== glpT (Glycerol-3-phosphate transporter) in Escherichia coli [P08194] ==

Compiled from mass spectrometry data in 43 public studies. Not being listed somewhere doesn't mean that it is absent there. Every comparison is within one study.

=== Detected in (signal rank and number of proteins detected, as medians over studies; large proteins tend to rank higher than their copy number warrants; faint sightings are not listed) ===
biofilm: no. 520 of 2400 (1 study)
cultured cells: no. 640 of 1900 (34 studies, middle half 340 to 870)
cultured cells (Escherichia coli with Escherichia phage hildybeyeler): no. 1100 of 2400 (1 study)
cultured cells (Escherichia coli with Escherichia virus T7): no. 1300 of 2700 (1 study)
SNU-C5 cells (Homo sapiens with Escherichia coli): no. 3800 of 9100 (1 study)

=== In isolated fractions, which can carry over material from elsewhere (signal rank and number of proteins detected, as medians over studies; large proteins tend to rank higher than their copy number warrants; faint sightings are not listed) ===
cultured cells, membrane vesicles, gradient fraction 4: no. 73 of 2000 (1 study)
cultured cells, Tris/Triton X-100-soluble fraction: no. 48 of 820 (1 study)
cultured cells, membrane vesicles, gradient fraction 5: no. 90 of 2000 (1 study)
cultured cells, membrane vesicles, gradient fraction 3: no. 87 of 1600 (1 study)
cultured cells, membrane vesicles, gradient fraction 6: no. 130 of 2000 (1 study)
cultured cells, membrane vesicles, gradient fraction 2: no. 86 of 760 (1 study)
cultured cells, membranes: no. 180 of 2000 (1 study)
cultured cells, membrane vesicles, gradient fraction 7: no. 190 of 2000 (1 study)
cultured cells, membrane vesicles, gradient fraction 11: no. 210 of 1900 (1 study)
cultured cells, Tris/SDS-soluble fraction: no. 120 of 650 (1 study)
cultured cells, insoluble fraction: no. 250 of 1900 (1 study)
cultured cells, membrane vesicles, gradient fraction 8: no. 280 of 2000 (1 study)

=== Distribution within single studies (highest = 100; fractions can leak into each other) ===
fractions of cultured cells: membrane vesicles, gradient fraction 4 100, membrane vesicles, gradient fraction 3 81, membrane vesicles, gradient fraction 5 74, membrane vesicles, gradient fraction 2 60, down to membrane vesicles 29
fractions of cultured cells: Tris/Triton X-100-soluble fraction 100, Tris/SDS-soluble fraction 21

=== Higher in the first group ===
hfq deletion vs wild type, in Escherichia coli K-12 MG1655 cells grown in Gutnick minimal medium and nitrogen-starved for 24 h: 16× (n=3)
EPEC-0 infection (2 h) vs uninfected, in human SNU-C5 colorectal cancer cells: 6.3× (n=2)
EPEC-1 infection (2 h) vs uninfected, in human SNU-C5 colorectal cancer cells: 31× (n=2)
EPEC-2 infection (2 h) vs uninfected, in human SNU-C5 colorectal cancer cells: 23× (n=2)
EPEC-1 TirAA infection (2 h) vs uninfected, in human SNU-C5 colorectal cancer cells: 33× (n=2)

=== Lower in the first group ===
dnaKJ deletion vs wild type, in Escherichia coli MG1655 cells grown in LB: 1.6× (n=2)
dnaKJ and lon deletion vs wild type, in Escherichia coli MG1655 cells grown in LB: 2.1× (n=2)
90 min outgrowth vs stationary phase (0 min), in Escherichia coli K-12 cells growing in LB: 4.3× (n=2)
nitroxoline-resistant mutant M1 vs wild type, in Escherichia coli ATCC 25922 grown to early stationary phase in Mueller-Hinton broth: 2.1× (n=4)
lon E240K suppressor vs rnpA49 parent, both at 40 C, in Escherichia coli K-12 MG1655 cultures: 1.9× (n=2)
5x rnpA49 amplification vs rnpA49 parent, both at 40 C, in Escherichia coli K-12 MG1655 cultures: 1.9× (n=2)
tolC ybjP double deletion vs wild type, stationary phase, in Escherichia coli BW25113 cells grown in Mueller Hinton broth, stationary phase: 1.9× (n=3)

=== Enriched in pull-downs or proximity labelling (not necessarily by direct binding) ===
phosphohistidine analog probe pull-down vs methyl control probe pull-down, in photoaffinity probe streptavidin pull-downs from Escherichia coli K-12 lysate: 3× (n=3)

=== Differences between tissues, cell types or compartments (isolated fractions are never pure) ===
Tris/Triton X-100-soluble fraction vs Tris-soluble fraction, in Escherichia coli K-12 MG1655 cells grown in LB to early stationary phase: quantified only in Triton-soluble (n=3)
Tris/SDS-soluble fraction vs Tris-soluble fraction, in Escherichia coli K-12 MG1655 cells grown in LB to early stationary phase: quantified only in SDS-soluble (n=3)